PA5303 (RidA family protein), Pseudomonas aeruginosa

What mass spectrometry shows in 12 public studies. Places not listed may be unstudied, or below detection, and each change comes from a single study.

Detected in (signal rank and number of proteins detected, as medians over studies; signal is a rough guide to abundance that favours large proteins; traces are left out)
- cultured cells — rank 630 of 2800 (10 studies, middle half 320 to 910)
- cultured cells (Pseudomonas aeruginosa with Pseudomonas phage phiKZ) — rank 1100 of 3000 (2 studies, 1000 to 1100)

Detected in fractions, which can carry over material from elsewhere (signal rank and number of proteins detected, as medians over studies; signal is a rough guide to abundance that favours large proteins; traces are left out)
- cultured cells, soluble fraction — rank 490 of 2200 (1 study)

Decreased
- Pseudomonas aeruginosa clinical isolate LESB58 grown in cation-adjusted Mueller-Hinton broth | carbenicillin (4 h) vs untreated 4 h control | 1.5x (n=4)